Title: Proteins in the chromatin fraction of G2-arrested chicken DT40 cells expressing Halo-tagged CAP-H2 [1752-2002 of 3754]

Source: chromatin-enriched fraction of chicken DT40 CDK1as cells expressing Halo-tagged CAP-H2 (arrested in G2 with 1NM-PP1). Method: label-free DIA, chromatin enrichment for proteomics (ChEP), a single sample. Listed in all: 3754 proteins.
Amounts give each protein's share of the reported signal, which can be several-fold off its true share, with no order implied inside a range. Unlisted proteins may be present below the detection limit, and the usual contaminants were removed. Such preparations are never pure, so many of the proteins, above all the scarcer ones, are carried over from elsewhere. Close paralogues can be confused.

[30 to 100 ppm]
A0A8V0X667 Uncharacterized protein
A0A8V0XUJ3 GCF C-terminal domain-containing protein
A0A8V0Y453 Uncharacterized protein
A0A8V0Y4F9 Neural Wiskott-Aldrich syndrome protein
ACTR1A Alpha-centractin
ADAR Adenosine deaminase RNA specific
ADAT2 tRNA-specific adenosine deaminase 2
AEBP2 AE binding protein 2
AEN Exonuclease domain-containing protein
AK6 Adenylate kinase isoenzyme 6
AKAP17A A-kinase anchoring protein 17A
AKAP8L A-kinase anchoring protein 8 like
ANAPC7 Anaphase promoting complex subunit 7
ANKRD10 Ankyrin repeat domain-containing protein 10
AP2B1 AP complex subunit beta
ARIH2 RBR-type E3 ubiquitin transferase
ARPP19 cAMP-regulated phosphoprotein 19
ATAD5 ATPase family, AAA domain containing 5
ATM non-specific serine/threonine protein kinase
ATN1 Atrophin 1
ATRIP ATR interacting protein
BANP Protein BANP
BBX BBX high mobility group box domain containing
BCCIP Protein BCCIP homolog
BMI1 Polycomb complex protein BMI-1
BRD8 Bromodomain containing 8
BUB1 BUB1 mitotic checkpoint serine/threonine kinase
CAP1 Adenylyl cyclase-associated protein
CAPZB F-actin-capping protein subunit beta isoforms 1 and 2
CBX4 Chromobox 4
CCDC71L Coiled-coil domain containing 71 like
CD79B B-cell antigen receptor complex-associated protein beta chain
CDC23 Cell division cycle 23
CDC7 non-specific serine/threonine protein kinase
CDK5RAP2 CDK5 regulatory subunit-associated protein 2
CENPN Centromere protein N
CENPV CENP-V/GFA domain-containing protein
CHAMP1 Chromosome alignment maintaining phosphoprotein 1
CKAP2L Cytoskeleton-associated protein 2 C-terminal domain-containing protein
CLK1 dual-specificity kinase
CLK2 dual-specificity kinase
CLK3 dual-specificity kinase
COG4 Conserved oligomeric Golgi complex subunit 4
COPS2 COP9 signalosome complex subunit 2
COPS3 COP9 signalosome complex subunit 3
COPS4 COP9 signalosome complex subunit 4
COX5A Cytochrome c oxidase subunit 5A, mitochondrial
CPSF1 Cleavage and polyadenylation specific factor 1
CSNK1D non-specific serine/threonine protein kinase
CTC1 CST complex subunit CTC1
CUX1 Homeobox protein cut-like
CXorf23 BCLAF1 and THRAP3 family member 3
CYB5B Cytochrome b5 type B
DCAF7 DDB1 and CUL4 associated factor 7
DCUN1D5 Defective in cullin neddylation 1 domain containing 5
DDB2 DNA damage-binding protein 2
DDOST Dolichyl-diphosphooligosaccharide--protein glycosyltransferase 48 kDa subunit
DDX20 DEAD-box helicase 20
DENND5A DENN domain containing 5A
DGCR14 DiGeorge syndrome critical region 14
DHX40 RNA helicase
DNAJC13 DnaJ heat shock protein family (Hsp40) member C13
DOK1 Docking protein 1
DOT1L Histone-lysine N-methyltransferase, H3 lysine-79 specific
DROSHA ribonuclease III
DSN1 DSN1 homolog, MIS12 kinetochore complex component
DTYMK dTMP kinase
DYNLRB1 Dynein light chain roadblock
E2F4 E2F transcription factor 4
EEFSEC Eukaryotic elongation factor, selenocysteine-tRNA specific
EIF1 Eukaryotic translation initiation factor 1
EIF2B5 eIF-2B GDP-GTP exchange factor subunit epsilon
EIF3F Eukaryotic translation initiation factor 3 subunit F
EIF5 Eukaryotic translation initiation factor 5
EPB41L2 Erythrocyte membrane protein band 4.1 like 2
EPS15 Epidermal growth factor receptor pathway substrate 15
EXOSC5 Exosome component 5
EYA3 Eyes absent homolog
FAM103A1 Family with sequence similarity 103 member A1
FAM120C Family with sequence similarity 120A
FAM207A Family with sequence similarity 207 member A
FANCA Fanconi anemia complementation group A
FANCI Fanconi anemia complementation group I
FARSB Phenylalanine--tRNA ligase beta subunit
FBXO28 F-box protein 28
GOSR1 Golgi SNAP receptor complex member 1
GOT2 Aspartate aminotransferase, mitochondrial
GSR glutathione-disulfide reductase
GSTO2 Glutathione S-transferase omega
GTF3C2 General transcription factor IIIC subunit 2
HERC2 HECT-type E3 ubiquitin transferase
HERC4 HECT and RLD domain containing E3 ubiquitin protein ligase 4
HMG20B High mobility group 20B
HN1 Hematological and neurological expressed 1
IMMT MICOS complex subunit MIC60
ING2 Inhibitor of growth protein
INPP5B phosphoinositide 5-phosphatase
INTS12 Integrator complex subunit 12
ISG20L2 Interferon stimulated exonuclease 20kDa-like 2
JARID2 Protein Jumonji
KAT7 histone acetyltransferase
KIF11 Kinesin family member 11
KIF18A Kinesin-like protein
KIF3B Kinesin-like protein
KNL1 Kinetochore scaffold 1
LCOR Ligand dependent nuclear receptor corepressor
LMAN1L Lectin, mannose binding 1 like
LMAN2 Lectin, mannose binding 2
LOC107048990 Zinc finger protein 217
LOC107049543 Purine rich element binding protein B
LOC107050492 glutathione transferase
LOC107053919 C2H2-type domain-containing protein
LOC121108714 Gcp-like domain-containing protein
LOC121111906 General transcription factor IIIC subunit 4
LOC419333 FH2 domain-containing protein
LOC424109 Alpha-aspartyl dipeptidase
LOC426355 Myb/SANT-like DNA-binding domain-containing protein
LOC776719 H(+)-transporting two-sector ATPase
LSM6 LSM6 homolog, U6 small nuclear RNA and mRNA degradation associated
LSS Terpene cyclase/mutase family member
LYSMD2 LysM and putative peptidoglycan-binding domain-containing protein 2
MAP2 Microtubule-associated protein
MAP2K4 mitogen-activated protein kinase kinase
MAP4 Microtubule-associated protein
MAPK3 Mitogen-activated protein kinase 1
MAX Protein max
MCTS1 Malignant T-cell-amplified sequence 1
MED15 Mediator of RNA polymerase II transcription subunit 15
MED4 Mediator of RNA polymerase II transcription subunit 4
METTL3 mRNA m(6)A methyltransferase
MKL1 Myocardin related transcription factor A
MOB3A MOB kinase activator 3A
MORF4L2 Mortality factor 4 like 2
NANS N-acetylneuraminate synthase
NCAPG2 Non-SMC condensin II complex subunit G2
NCBP3 Nuclear cap-binding protein subunit 3
NDC80 Kinetochore protein NDC80 homolog
NEDD8 Ubiquitin-like protein NEDD8
NMRAL1 NmrA-like family domain-containing protein 1
NSFL1C NSFL1 cofactor p47
NUCKS1 Nuclear casein kinase and cyclin dependent kinase substrate 1
NUP42 Nucleoporin NUP42
ODF2 Outer dense fiber protein 2
OGDH 2-oxoglutarate dehydrogenase complex component E1
ORC5 Origin recognition complex subunit 5
P20763 Ig lambda chain C region
PAK2 non-specific serine/threonine protein kinase
PBDC1 Polysaccharide biosynthesis domain-containing protein
PCYT1A choline-phosphate cytidylyltransferase
PDCD2 Programmed cell death 2
PDCD5 Programmed cell death 5
PDCD6IP Programmed cell death 6 interacting protein
PGM3 Phosphoacetylglucosamine mutase
PHB1 Prohibitin 1
PHPT1L 14 kDa phosphohistidine phosphatase
PIP4K2A Phosphatidylinositol 5-phosphate 4-kinase type-2 alpha
PLCG2 1-phosphatidylinositol 4,5-bisphosphate phosphodiesterase gamma
PLEKHA2 Pleckstrin homology domain containing A2
PMM1 Phosphomannomutase
POC5 Centrosomal protein POC5
POGZ Pogo transposable element derived with ZNF domain
POP5 POP5 homolog, ribonuclease P/MRP subunit
POU2AF1 POU class 2 homeobox associating factor 1
PPP4R1 Protein phosphatase 4 regulatory subunit 1
PPP4R3B Serine/threonine-protein phosphatase 4 regulatory subunit 3-like central domain-containing protein
PRDX3 Thioredoxin-dependent peroxide reductase, mitochondrial
PRDX4 thioredoxin-dependent peroxiredoxin
PRDX6 Peroxiredoxin-6
PRKCB Protein kinase C
PRKD3 Serine/threonine-protein kinase
PSMA5 Proteasome subunit alpha type-5
PSMB2 Proteasome subunit beta
PSMD12 Proteasome 26S subunit, non-ATPase 12
PTMA Uncharacterized protein
PTPN12 protein-tyrosine-phosphatase
PTPRE Protein tyrosine phosphatase receptor type E
QARS glutamine--tRNA ligase
RAB11A Ras-related protein Rab-11A
RAB1B Ras-related protein Rab-1A
RAB7A RAB7A, member RAS oncogene family
RAD50 RAD50 double strand break repair protein
RAD51A DNA repair protein RAD51 homolog 1
RAD51C DNA repair protein RAD51 homolog 3
RBL1 RB transcriptional corepressor like 1
RECQL ATP-dependent DNA helicase
RNGTT mRNA-capping enzyme
RPAP3 RNA polymerase II-associated protein 3
RPL19 Ribosomal protein L19
RPL29 60S ribosomal protein L29
RPL36 Large ribosomal subunit protein eL36
RPLP0 Large ribosomal subunit protein uL10
RPP30 Ribonuclease P/MRP subunit p30
RPS10 Ribosomal protein S10
RPS15 Small ribosomal subunit protein uS19
RPS27 40S ribosomal protein S27
RPS6KA3 Ribosomal protein S6 kinase
RRM2 Ribonucleoside-diphosphate reductase subunit M2
RTCA RNA 3'-terminal phosphate cyclase
RXRA Retinoic acid receptor RXR
SEC23A Protein transport protein Sec23A
SEC24C SC24C protein
SEPTIN7 Septin-7
SETD6 N-lysine methyltransferase SETD6
SETDB1 SET domain bifurcated histone lysine methyltransferase 1
SF3B5 Splicing factor 3B subunit 5
SHC1 SHC-transforming protein 1
SIN3B SIN3 transcription regulator family member B
SIRT1 Sirtuin 1
SLC25A3 Solute carrier family 25 member 3
SLX4 Structure-specific endonuclease subunit SLX4
SMG7 Nonsense-mediated mRNA decay factor
SORD Sorbitol dehydrogenase
SPTBN1 Spectrin beta chain
SRP72 Signal recognition particle subunit SRP72
STARD4 StAR related lipid transfer domain containing 4
STAT4 Signal transducer and activator of transcription
TADA1 Transcriptional adapter 1
TBC1D31 TBC1 domain family member 31
TBCA Tubulin-specific chaperone A
TBCC Tubulin folding cofactor C
TEX10 Testis expressed 10
TGS1 Trimethylguanosine synthase
TIA1 TIA1 cytotoxic granule associated RNA binding protein
TMEM65 Transmembrane protein 65
TOE1 Target of EGR1, exonuclease
TTC33 Tetratricopeptide repeat domain 33
TXNDC17 Thioredoxin domain-containing protein
TXNL1 PITH domain-containing protein
TYMS Thymidylate synthase
UAP1L1 UDP-N-acetylglucosamine pyrophosphorylase 1 like 1
UBE2K Ubiquitin conjugating enzyme E2 K
UBR7 Ubiquitin protein ligase E3 component n-recognin 7 (putative)
UCHL3 Ubiquitin carboxyl-terminal hydrolase
VPS72 Vacuolar protein sorting-associated protein 72 homolog
WBP4 WW domain binding protein 4
WDR7 WD repeat domain 7
WDR77 Methylosome protein WDR77
WRAP53 Telomerase Cajal body protein 1
XPC XPC complex subunit, DNA damage recognition and repair factor
YWHAB 14-3-3 protein beta/alpha
ZBTB25 Zinc finger and BTB domain containing 25
ZBTB38 Zinc finger and BTB domain containing 38
ZMPSTE24 CAAX prenyl protease
ZNF276 Zinc finger protein 276
ZNF277 Zinc finger protein 277
ZNF280D Zinc finger protein 280D
ZNF362 Zinc finger protein 362
ZNF622 Zinc finger protein 622
ZNF830 Zinc finger protein 830
ZRANB3 Zinc finger RANBP2-type containing 3
ZZZ3 Zinc finger ZZ-type containing 3